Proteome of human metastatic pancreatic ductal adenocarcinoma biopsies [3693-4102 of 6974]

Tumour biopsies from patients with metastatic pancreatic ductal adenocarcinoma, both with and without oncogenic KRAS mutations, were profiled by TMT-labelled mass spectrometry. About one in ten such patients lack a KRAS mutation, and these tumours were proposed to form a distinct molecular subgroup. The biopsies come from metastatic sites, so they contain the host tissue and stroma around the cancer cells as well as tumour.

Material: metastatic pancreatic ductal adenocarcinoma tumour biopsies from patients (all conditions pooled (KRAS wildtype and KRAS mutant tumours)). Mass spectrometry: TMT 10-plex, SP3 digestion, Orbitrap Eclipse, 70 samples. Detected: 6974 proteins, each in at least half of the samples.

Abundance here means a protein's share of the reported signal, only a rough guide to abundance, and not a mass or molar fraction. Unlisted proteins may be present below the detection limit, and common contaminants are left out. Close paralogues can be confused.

Gene name	Protein name	Abundance (ppm)	Detected in
NPC1	NPC intracellular cholesterol transporter 1	19	70/70
ITFG1	T-cell immunomodulatory protein	19	70/70
TSNAX	Translin-associated protein X	19	70/70
INPP5F	Phosphatidylinositide phosphatase SAC2	19	50/70
ZFYVE16	Zinc finger FYVE domain-containing protein 16	19	70/70
CSNK2A2	Casein kinase II subunit alpha'	19	70/70
SLC25A12	Electrogenic aspartate/glutamate antiporter SLC25A12, mitochondrial	19	70/70
SPPL2A	Signal peptide peptidase-like 2A	19	70/70
UTP18	U3 small nucleolar RNA-associated protein 18 homolog	19	70/70
UCHL5	Ubiquitin carboxyl-terminal hydrolase isozyme L5	19	70/70
ACOT11	Acyl-coenzyme A thioesterase 11	19	70/70
L3HYPDH	Trans-3-hydroxy-L-proline dehydratase	19	70/70
ARHGAP4	Rho GTPase-activating protein 4	19	70/70
IFIT2	Interferon-induced protein with tetratricopeptide repeats 2	19	70/70
HCK	Tyrosine-protein kinase HCK	19	70/70
HLA-E	HLA class I histocompatibility antigen, alpha chain E	19	70/70
SMAD3	Mothers against decapentaplegic homolog 3	19	70/70
RRM1	Ribonucleoside-diphosphate reductase large subunit	19	70/70
DOCK1	Dedicator of cytokinesis protein 1	19	70/70
APOL3	Apolipoprotein L3	19	70/70
C11orf98	Uncharacterized protein C11orf98	19	70/70
HTRA2	Serine protease HTRA2, mitochondrial	19	70/70
PRPH	Peripherin	19	70/70
NTM	Neurotrimin	19	70/70
STXBP1	Syntaxin-binding protein 1	19	70/70
EXOSC8	Exosome complex component RRP43	19	70/70
ALDH1L2	Mitochondrial 10-formyltetrahydrofolate dehydrogenase	19	70/70
NDUFB11	NADH dehydrogenase [ubiquinone] 1 beta subcomplex subunit 11, mitochondrial	19	60/70
HVCN1	Voltage-gated hydrogen channel 1	19	70/70
DCAF1	DDB1- and CUL4-associated factor 1	19	70/70
CLCC1	Chloride channel CLIC-like protein 1	19	70/70
PDCL3	Phosducin-like protein 3	19	70/70
MRPS17	Small ribosomal subunit protein uS17m	19	70/70
SDS	L-serine dehydratase/L-threonine deaminase	19	70/70
RAVER1	Ribonucleoprotein PTB-binding 1	19	70/70
SUGP2	SURP and G-patch domain-containing protein 2	19	70/70
LTBP4	Latent-transforming growth factor beta-binding protein 4	19	70/70
CSTF1	Cleavage stimulation factor subunit 1	19	70/70
GTF3C1	General transcription factor 3C polypeptide 1	19	70/70
NUDCD3	NudC domain-containing protein 3	19	70/70
SP1	Transcription factor Sp1	19	70/70
MORC3	MORC family CW-type zinc finger protein 3	19	70/70
CNPY4	Protein canopy homolog 4	19	70/70
RAI1	Retinoic acid-induced protein 1	19	50/70
F11	Coagulation factor XI	19	70/70
PPIP5K2	Inositol hexakisphosphate and diphosphoinositol-pentakisphosphate kinase 2	19	70/70
ARHGEF10L	Rho guanine nucleotide exchange factor 10-like protein	19	70/70
PAFAH1B3	Platelet-activating factor acetylhydrolase IB subunit alpha1	19	70/70
STAG1	Cohesin subunit SA-1	19	70/70
LY75	Lymphocyte antigen 75	19	70/70
NRAS	GTPase NRas	19	70/70
LIMD1	LIM domain-containing protein 1	19	70/70
PPP4R3A	Serine/threonine-protein phosphatase 4 regulatory subunit 3A	19	70/70
C2CD5	C2 domain-containing protein 5	19	70/70
MTLN	Mitoregulin	19	50/70
DYNLL1	Dynein light chain 1, cytoplasmic	19	70/70
SIRT5	NAD-dependent protein deacylase sirtuin-5, mitochondrial	19	70/70
TXNDC9	Thioredoxin domain-containing protein 9	19	70/70
UFM1	Ubiquitin-fold modifier 1	19	70/70
GCAT	2-amino-3-ketobutyrate coenzyme A ligase, mitochondrial	19	70/70
WDR75	WD repeat-containing protein 75	19	70/70
MMRN2	Multimerin-2	19	70/70
TNFAIP2	Tumor necrosis factor alpha-induced protein 2	19	70/70
NOP14	Nucleolar protein 14	19	70/70
HOOK2	Protein Hook homolog 2	19	70/70
MAP2	Microtubule-associated protein 2	19	70/70
IGFBP4	Insulin-like growth factor-binding protein 4	19	50/70
AHCYL2	Adenosylhomocysteinase 3	19	70/70
GALNT1	Polypeptide N-acetylgalactosaminyltransferase 1	19	70/70
ECHDC3	Enoyl-CoA hydratase domain-containing protein 3, mitochondrial	19	70/70
ABI3BP	Target of Nesh-SH3	19	70/70
IKBKB	Inhibitor of nuclear factor kappa-B kinase subunit beta	19	70/70
KRI1	Protein KRI1 homolog	19	70/70
MLYCD	Malonyl-CoA decarboxylase, mitochondrial	19	70/70
ADAP1	Arf-GAP with dual PH domain-containing protein 1	19	70/70
DNAJC19	Mitochondrial import inner membrane translocase subunit TIM14	19	70/70
MATN2	Matrilin-2	19	70/70
PTEN	Phosphatidylinositol 3,4,5-trisphosphate 3-phosphatase and dual-specificity protein phosphatase PTEN	18	70/70
TPPP3	Tubulin polymerization-promoting protein family member 3	18	70/70
FMNL2	Formin-like protein 2	18	70/70
ATP2A3	Sarcoplasmic/endoplasmic reticulum calcium ATPase 3	18	70/70
SOWAHC	Ankyrin repeat domain-containing protein SOWAHC	18	70/70
COQ5	2-methoxy-6-polyprenyl-1,4-benzoquinol methylase, mitochondrial	18	70/70
PPIL4	Peptidyl-prolyl cis-trans isomerase-like 4	18	70/70
ARHGAP26	Rho GTPase-activating protein 26	18	70/70
FAM83G	Protein FAM83G	18	70/70
S100A12	Protein S100-A12	18	70/70
DDX47	Probable ATP-dependent RNA helicase DDX47	18	70/70
LYPLA1	Acyl-protein thioesterase 1	18	70/70
CHI3L1	Chitinase-3-like protein 1	18	70/70
MDN1	Midasin	18	70/70
IAH1	Isoamyl acetate-hydrolyzing esterase 1 homolog	18	70/70
PLCB2	1-phosphatidylinositol 4,5-bisphosphate phosphodiesterase beta-2	18	70/70
IGSF8	Immunoglobulin superfamily member 8	18	70/70
ZRANB2	Zinc finger Ran-binding domain-containing protein 2	18	70/70
MDC1	Mediator of DNA damage checkpoint protein 1	18	70/70
WDFY1	WD repeat and FYVE domain-containing protein 1	18	70/70
C9orf78	Splicing factor C9orf78	18	70/70
PAM	Peptidyl-glycine alpha-amidating monooxygenase	18	60/70
OTUD7B	OTU domain-containing protein 7B	18	70/70
VPS53	Vacuolar protein sorting-associated protein 53 homolog	18	70/70
SMN1	Survival motor neuron protein	18	70/70
SRPX	Sushi repeat-containing protein SRPX	18	70/70
PYCR1	Pyrroline-5-carboxylate reductase 1, mitochondrial	18	70/70
SIPA1	Signal-induced proliferation-associated protein 1	18	70/70
CTR9	RNA polymerase-associated protein CTR9 homolog	18	70/70
DNMBP	Dynamin-binding protein	18	60/70
CRELD1	Protein disulfide isomerase CRELD1	18	70/70
ABCA6	ATP-binding cassette sub-family A member 6	18	70/70
MTHFS	5-formyltetrahydrofolate cyclo-ligase	18	70/70
UMPS	Uridine 5'-monophosphate synthase	18	70/70
BRCC3	Lys-63-specific deubiquitinase BRCC36	18	70/70
FAS	Tumor necrosis factor receptor superfamily member 6	18	70/70
DDX10	Probable ATP-dependent RNA helicase DDX10	18	70/70
RALGPS2	Ras-specific guanine nucleotide-releasing factor RalGPS2	18	70/70
ZC3H7A	Zinc finger CCCH domain-containing protein 7A	18	70/70
NOL7	U3 small nucleolar RNA-associated protein NOL7	18	70/70
LSM4	U6 snRNA-associated Sm-like protein LSm4	18	70/70
GIPC2	PDZ domain-containing protein GIPC2	18	70/70
GBP4	Guanylate-binding protein 4	18	70/70
TBC1D2	TBC1 domain family member 2A	18	70/70
SNRPF	Small nuclear ribonucleoprotein F	18	70/70
CTTNBP2NL	CTTNBP2 N-terminal-like protein	18	70/70
TRIM16	Tripartite motif-containing protein 16	18	70/70
TBC1D17	TBC1 domain family member 17	18	70/70
PDGFRB	Platelet-derived growth factor receptor beta	18	70/70
DOK3	Docking protein 3	18	70/70
COPS4	COP9 signalosome complex subunit 4	18	70/70
MPI	Mannose-6-phosphate isomerase	18	70/70
GUCY1B1	Guanylate cyclase soluble subunit beta-1	18	70/70
PPP6C	Serine/threonine-protein phosphatase 6 catalytic subunit	18	70/70
DDB2	DNA damage-binding protein 2	18	70/70
UBE2V2	Ubiquitin-conjugating enzyme E2 variant 2	18	70/70
F3	Tissue factor	18	70/70
TUBGCP6	Gamma-tubulin complex component 6	18	60/70
HABP2	Factor VII-activating protease	18	70/70
TBK1	Serine/threonine-protein kinase TBK1	18	70/70
SQSTM1	Sequestosome-1	18	70/70
MBNL1	Muscleblind-like protein 1	18	70/70
ITCH	E3 ubiquitin-protein ligase Itchy homolog	18	70/70
DAAM1	Disheveled-associated activator of morphogenesis 1	18	70/70
PPP6R1	Serine/threonine-protein phosphatase 6 regulatory subunit 1	18	70/70
SRGAP2	SLIT-ROBO Rho GTPase-activating protein 2	18	70/70
RBMX2	RNA-binding motif protein, X-linked 2	18	50/70
KIF4A	Chromosome-associated kinesin KIF4A	18	70/70
SRSF5	Serine/arginine-rich splicing factor 5	18	70/70
GIT1	ARF GTPase-activating protein GIT1	18	70/70
TMEM176B	Transmembrane protein 176B	18	70/70
LCP2	Lymphocyte cytosolic protein 2	18	70/70
ELOVL5	Very long chain fatty acid elongase 5	18	70/70
RBM47	RNA-binding protein 47	18	70/70
CILP	Cartilage intermediate layer protein 1	18	70/70
YME1L1	ATP-dependent zinc metalloprotease YME1L1	18	70/70
ADD2	Beta-adducin	18	70/70
MRPS27	Small ribosomal subunit protein mS27	18	70/70
SUMO3	Small ubiquitin-related modifier 3	18	70/70
SASH3	SAM and SH3 domain-containing protein 3	18	70/70
LSM2	U6 snRNA-associated Sm-like protein LSm2	17	70/70
ISCA2	Iron-sulfur cluster assembly 2 homolog, mitochondrial	17	70/70
SH3GLB1	Endophilin-B1	17	70/70
MOSPD2	Motile sperm domain-containing protein 2	17	70/70
SERPINB8	Serpin B8	17	70/70
UBAC2	Ubiquitin-associated domain-containing protein 2	17	70/70
TFIP11	Tuftelin-interacting protein 11	17	70/70
PDXP	Chronophin	17	70/70
SCAMP1	Secretory carrier-associated membrane protein 1	17	70/70
NIT1	Deaminated glutathione amidase	17	70/70
TMA7	Translation machinery-associated protein 7	17	70/70
GTF2B	Transcription initiation factor IIB	17	70/70
NQO2	Ribosyldihydronicotinamide dehydrogenase [quinone]	17	70/70
LRSAM1	E3 ubiquitin-protein ligase LRSAM1	17	70/70
MRPL48	Large ribosomal subunit protein mL48	17	70/70
EIF3M	Eukaryotic translation initiation factor 3 subunit M	17	70/70
MRRF	Ribosome-recycling factor, mitochondrial	17	70/70
NAAA	N-acylethanolamine-hydrolyzing acid amidase	17	70/70
MAPK3	Mitogen-activated protein kinase 3	17	70/70
PROM1	Prominin-1	17	70/70
DNM1	Dynamin-1	17	70/70
CEMIP2	Cell surface hyaluronidase CEMIP2	17	70/70
KYAT1	Kynurenine--oxoglutarate transaminase 1	17	70/70
PRC1	Protein regulator of cytokinesis 1	17	70/70
TFF2	Trefoil factor 2	17	70/70
UPP1	Uridine phosphorylase 1	17	70/70
WDR91	WD repeat-containing protein 91	17	70/70
CDC40	Pre-mRNA-processing factor 17	17	70/70
PUS7	Pseudouridylate synthase 7 homolog	17	70/70
PTPN3	Tyrosine-protein phosphatase non-receptor type 3	17	50/70
NPEPL1	Probable aminopeptidase NPEPL1	17	70/70
HDHD3	Haloacid dehalogenase-like hydrolase domain-containing protein 3	17	70/70
DAPK1	Death-associated protein kinase 1	17	70/70
ARHGAP31	Rho GTPase-activating protein 31	17	60/70
SNF8	Vacuolar-sorting protein SNF8	17	60/70
DNAJC17	DnaJ homolog subfamily C member 17	17	70/70
CLCN7	H(+)/Cl(-) exchange transporter 7	17	70/70
MARK3	MAP/microtubule affinity-regulating kinase 3	17	70/70
SELENOH	Selenoprotein H	17	70/70
PIGS	GPI-anchor transamidase component PIGS	17	70/70
ITPR1	Inositol 1,4,5-trisphosphate-gated calcium channel ITPR1	17	70/70
MGAT1	Alpha-1,3-mannosyl-glycoprotein 2-beta-N-acetylglucosaminyltransferase	17	70/70
MRPL22	Large ribosomal subunit protein uL22m	17	70/70
CANT1	Soluble calcium-activated nucleotidase 1	17	70/70
MLF2	Myeloid leukemia factor 2	17	70/70
CLDN10	Claudin-10	17	50/70
ALKBH5	RNA demethylase ALKBH5	17	70/70
MTERF4	Transcription termination factor 4, mitochondrial	17	70/70
ZC3H18	Zinc finger CCCH domain-containing protein 18	17	70/70
BIRC6	Dual E2 ubiquitin-conjugating enzyme/E3 ubiquitin-protein ligase BIRC6	17	70/70
APOA2	Apolipoprotein A-II	17	70/70
BCAR1	Breast cancer anti-estrogen resistance protein 1	17	70/70
SRCIN1	SRC kinase signaling inhibitor 1	17	70/70
TM9SF1	Transmembrane 9 superfamily member 1	17	70/70
RRM2B	Ribonucleoside-diphosphate reductase subunit M2 B	17	70/70
MRI1	Methylthioribose-1-phosphate isomerase	17	70/70
BYSL	Bystin	17	70/70
C1QTNF5	Complement C1q tumor necrosis factor-related protein 5	17	70/70
BRD2	Bromodomain-containing protein 2	17	70/70
TRIM4	E3 ubiquitin-protein ligase TRIM4	17	70/70
SAMD9L	Sterile alpha motif domain-containing protein 9-like	17	70/70
EHD3	EH domain-containing protein 3	17	70/70
BST2	Bone marrow stromal antigen 2	17	70/70
ZMYM4	Zinc finger MYM-type protein 4	17	60/70
GCA	Grancalcin	17	70/70
PDP1	[Pyruvate dehydrogenase [acetyl-transferring]]-phosphatase 1, mitochondrial	17	70/70
JUNB	Transcription factor JunB	17	70/70
ZC3H7B	Zinc finger CCCH domain-containing protein 7B	17	70/70
MSH3	DNA mismatch repair protein Msh3	17	70/70
CYB5R1	NADH-cytochrome b5 reductase 1	17	70/70
BCHE	Cholinesterase	17	70/70
CNNM4	Metal transporter CNNM4	17	70/70
FAT1	Protocadherin Fat 1	17	70/70
GCK	Hexokinase-4	17	70/70
PPWD1	Peptidylprolyl isomerase domain and WD repeat-containing protein 1	17	70/70
PLEKHF2	Pleckstrin homology domain-containing family F member 2	17	70/70
PIK3C3	Phosphatidylinositol 3-kinase catalytic subunit type 3	17	70/70
RNF170	E3 ubiquitin-protein ligase RNF170	17	70/70
NMT2	Glycylpeptide N-tetradecanoyltransferase 2	17	70/70
UBR7	Putative E3 ubiquitin-protein ligase UBR7	17	70/70
LPIN2	Phosphatidate phosphatase LPIN2	17	70/70
RNF214	RING finger protein 214	17	70/70
CASKIN2	Caskin-2	17	70/70
NOL11	Nucleolar protein 11	17	70/70
PRKACB	cAMP-dependent protein kinase catalytic subunit beta	17	70/70
MEAF6	Chromatin modification-related protein MEAF6	17	70/70
ANTXR1	Anthrax toxin receptor 1	17	70/70
POP1	Ribonucleases P/MRP protein subunit POP1	17	70/70
PPP2R5A	Serine/threonine-protein phosphatase 2A 56 kDa regulatory subunit alpha isoform	17	70/70
ITGAL	Integrin alpha-L	17	70/70
SYTL4	Synaptotagmin-like protein 4	17	70/70
ZC2HC1A	Zinc finger C2HC domain-containing protein 1A	16	70/70
NUP62	Nuclear pore glycoprotein p62	16	70/70
GLS2	Glutaminase liver isoform, mitochondrial	16	70/70
RXRA	Retinoic acid receptor RXR-alpha	16	70/70
ZC3HC1	Zinc finger C3HC-type protein 1	16	70/70
DAB2IP	Disabled homolog 2-interacting protein	16	70/70
TNIK	TRAF2 and NCK-interacting protein kinase	16	70/70
JAK1	Tyrosine-protein kinase JAK1	16	70/70
GPT2	Alanine aminotransferase 2	16	70/70
MLKL	Mixed lineage kinase domain-like protein	16	70/70
FRMD8	FERM domain-containing protein 8	16	70/70
CMTM3	CKLF-like MARVEL transmembrane domain-containing protein 3	16	69/70
RPRD2	Regulation of nuclear pre-mRNA domain-containing protein 2	16	70/70
ACOX3	Peroxisomal acyl-coenzyme A oxidase 3	16	70/70
SDF2	Stromal cell-derived factor 2	16	70/70
LSM6	U6 snRNA-associated Sm-like protein LSm6	16	70/70
RCOR3	REST corepressor 3	16	70/70
ADARB1	Double-stranded RNA-specific editase 1	16	60/70
SPTLC2	Serine palmitoyltransferase 2	16	70/70
RAB23	Ras-related protein Rab-23	16	70/70
VASN	Vasorin	16	70/70
CERS6	Ceramide synthase 6	16	70/70
WIZ	Protein Wiz	16	70/70
UBE4B	Ubiquitin conjugation factor E4 B	16	70/70
CFHR5	Complement factor H-related protein 5	16	70/70
DVL3	Segment polarity protein dishevelled homolog DVL-3	16	70/70
FNTA	Protein farnesyltransferase/geranylgeranyltransferase type-1 subunit alpha	16	70/70
PZP	Pregnancy zone protein	16	70/70
CALB2	Calretinin	16	70/70
ACP5	Tartrate-resistant acid phosphatase type 5	16	70/70
QKI	KH domain-containing RNA-binding protein QKI	16	70/70
MTSS2	Protein MTSS 2	16	69/70
SGCD	Delta-sarcoglycan	16	70/70
RBBP9	Serine hydrolase RBBP9	16	70/70
STRIP1	Striatin-interacting protein 1	16	70/70
SLU7	Pre-mRNA-splicing factor SLU7	16	70/70
DCAF13	DDB1- and CUL4-associated factor 13	16	70/70
CFHR3	Complement factor H-related protein 3	16	70/70
NUB1	NEDD8 ultimate buster 1	16	70/70
TRMT6	tRNA (adenine(58)-N(1))-methyltransferase non-catalytic subunit TRM6	16	70/70
SLC12A4	Solute carrier family 12 member 4	16	70/70
CYP20A1	Cytochrome P450 20A1	16	70/70
MCTS1	Malignant T-cell-amplified sequence 1	16	70/70
TSPAN9	Tetraspanin-9	16	60/70
TRAPPC12	Trafficking protein particle complex subunit 12	16	70/70
TBC1D4	TBC1 domain family member 4	16	70/70
ANGPTL3	Angiopoietin-related protein 3	16	70/70
EDEM3	ER degradation-enhancing alpha-mannosidase-like protein 3	16	70/70
CDH11	Cadherin-11	16	70/70
DEPTOR	DEP domain-containing mTOR-interacting protein	16	70/70
SLC7A5	Large neutral amino acids transporter small subunit 1	16	70/70
DOCK6	Dedicator of cytokinesis protein 6	16	70/70
VPS33B	Vacuolar protein sorting-associated protein 33B	16	70/70
GEMIN5	Gem-associated protein 5	16	70/70
DNAJB4	DnaJ homolog subfamily B member 4	16	70/70
C1RL	Complement C1r subcomponent-like protein	16	70/70
FES	Tyrosine-protein kinase Fes/Fps	16	70/70
COL15A1	Collagen alpha-1(XV) chain	16	70/70
PTGR3	Prostaglandin reductase 3	16	70/70
PSMB10	Proteasome subunit beta type-10	16	70/70
HECTD3	E3 ubiquitin-protein ligase HECTD3	16	70/70
CCDC91	Coiled-coil domain-containing protein 91	16	70/70
MTM1	Myotubularin	16	70/70
MYO5C	Unconventional myosin-Vc	16	70/70
NBN	Nibrin	16	70/70
NIPSNAP2	Protein NipSnap homolog 2	16	70/70
UGT2A3	UDP-glucuronosyltransferase 2A3	16	70/70
PWP1	Periodic tryptophan protein 1 homolog	16	70/70
DNASE2	Deoxyribonuclease-2-alpha	16	70/70
RMDN1	Regulator of microtubule dynamics protein 1	16	70/70
DHX16	Pre-mRNA-splicing factor ATP-dependent RNA helicase DHX16	16	70/70
PAK1IP1	p21-activated protein kinase-interacting protein 1	16	70/70
NOP53	Ribosome biogenesis protein NOP53	16	70/70
CLEC3B	Tetranectin	16	70/70
RBBP6	E3 ubiquitin-protein ligase RBBP6	16	70/70
PRNP	Major prion protein	16	70/70
KIAA1671	Uncharacterized protein KIAA1671	16	70/70
VIPAS39	Spermatogenesis-defective protein 39 homolog	16	70/70
ENY2	Transcription and mRNA export factor ENY2	16	70/70
APOC3	Apolipoprotein C-III	16	70/70
CWC22	Pre-mRNA-splicing factor CWC22 homolog	16	70/70
MPG	DNA-3-methyladenine glycosylase	16	70/70
ANK2	Ankyrin-2	16	60/70
RTF1	RNA polymerase-associated protein RTF1 homolog	16	70/70
TSFM	Elongation factor Ts, mitochondrial	16	70/70
GPKOW	G-patch domain and KOW motifs-containing protein	16	70/70
TANC1	Protein TANC1	16	70/70
SAR1B	Small COPII coat GTPase SAR1B	16	70/70
MRPS12	Small ribosomal subunit protein uS12m	16	70/70
TFF1	Trefoil factor 1	16	70/70
ZNF830	Zinc finger protein 830	16	70/70
PHF2	Lysine-specific demethylase PHF2	16	70/70
TBC1D23	TBC1 domain family member 23	16	70/70
RNF123	E3 ubiquitin-protein ligase RNF123	16	70/70
GOLGA1	Golgin subfamily A member 1	16	70/70
MRPL9	Large ribosomal subunit protein bL9m	16	70/70
GRN	Progranulin	16	70/70
MRPS22	Small ribosomal subunit protein mS22	15	70/70
PBRM1	Protein polybromo-1	15	70/70
SYNJ2BP	Synaptojanin-2-binding protein	15	70/70
PTK2B	Protein-tyrosine kinase 2-beta	15	70/70
ZCCHC8	Zinc finger CCHC domain-containing protein 8	15	70/70
IGLV4-60	Immunoglobulin lambda variable 4-60	15	70/70
DAPK3	Death-associated protein kinase 3	15	70/70
PAK4	Serine/threonine-protein kinase PAK 4	15	70/70
ATP6V1D	V-type proton ATPase subunit D	15	70/70
ATP5MJ	ATP synthase F(0) complex subunit j, mitochondrial	15	70/70
RHOT1	Mitochondrial Rho GTPase 1	15	60/70
DCPS	m7GpppX diphosphatase	15	70/70
VAMP7	Vesicle-associated membrane protein 7	15	70/70
ENSA	Alpha-endosulfine	15	70/70
TUT7	Terminal uridylyltransferase 7	15	70/70
CEACAM7	Cell adhesion molecule CEACAM7	15	60/70
IDH3G	Isocitrate dehydrogenase [NAD] subunit gamma, mitochondrial	15	70/70
MAP3K2	Mitogen-activated protein kinase kinase kinase 2	15	70/70
IGHV3-64D	Immunoglobulin heavy variable 3-64D	15	70/70
PLA2G4A	Cytosolic phospholipase A2	15	70/70
WDR70	WD repeat-containing protein 70	15	70/70
PADI2	Protein-arginine deiminase type-2	15	70/70
VPS18	Vacuolar protein sorting-associated protein 18 homolog	15	70/70
ARHGAP5	Rho GTPase-activating protein 5	15	70/70
SFSWAP	Splicing factor, suppressor of white-apricot homolog	15	70/70
NUDT6	Nucleoside diphosphate-linked moiety X motif 6	15	70/70
EMC7	Endoplasmic reticulum membrane protein complex subunit 7	15	70/70
ANGPTL6	Angiopoietin-related protein 6	15	70/70
NUP43	Nucleoporin Nup43	15	70/70
TSPO	Translocator protein	15	70/70
ANKS1A	Ankyrin repeat and SAM domain-containing protein 1A	15	70/70
GTF3C2	General transcription factor 3C polypeptide 2	15	70/70
PSMD14	26S proteasome non-ATPase regulatory subunit 14	15	70/70
ACTR1B	Beta-centractin	15	70/70
MUC13	Mucin-13	15	70/70
GALK2	N-acetylgalactosamine kinase	15	70/70
TAPBP	Tapasin	15	70/70
TNNI2	Troponin I, fast skeletal muscle	15	60/70
TOX4	TOX high mobility group box family member 4	15	70/70
MDK	Midkine	15	70/70
SLC43A1	Large neutral amino acids transporter small subunit 3	15	70/70
SNX33	Sorting nexin-33	15	70/70
TBC1D24	TBC1 domain family member 24	15	70/70
PTPRK	Receptor-type tyrosine-protein phosphatase kappa	15	70/70
PRKCI	Protein kinase C iota type	15	70/70
ST3GAL1	CMP-N-acetylneuraminate-beta-galactosamide-alpha-2,3-sialyltransferase 1	15	70/70
ATP2A1	Sarcoplasmic/endoplasmic reticulum calcium ATPase 1	15	60/70
ATP2C1	Calcium-transporting ATPase type 2C member 1	15	70/70
SCD	Stearoyl-CoA desaturase	15	70/70
NACC1	Nucleus accumbens-associated protein 1	15	70/70
INHBE	Inhibin beta E chain	15	70/70
RABAC1	Prenylated Rab acceptor protein 1	15	70/70
GATAD2B	Transcriptional repressor p66-beta	15	70/70
ANKMY2	Ankyrin repeat and MYND domain-containing protein 2	15	70/70
CROT	Peroxisomal carnitine O-octanoyltransferase	15	70/70
STRN4	Striatin-4	15	70/70
MIDEAS	Mitotic deacetylase-associated SANT domain protein	15	70/70
IMP3	U3 small nucleolar ribonucleoprotein protein IMP3	15	60/70
MTMR12	Myotubularin-related protein 12	15	70/70
ARSD	Arylsulfatase D	15	70/70
CAVIN3	Caveolae-associated protein 3	15	70/70
EOGT	EGF domain-specific O-linked N-acetylglucosamine transferase	15	70/70
ARHGAP27	Rho GTPase-activating protein 27	15	70/70
FBXO22	F-box only protein 22	15	70/70
GBP5	Guanylate-binding protein 5	15	70/70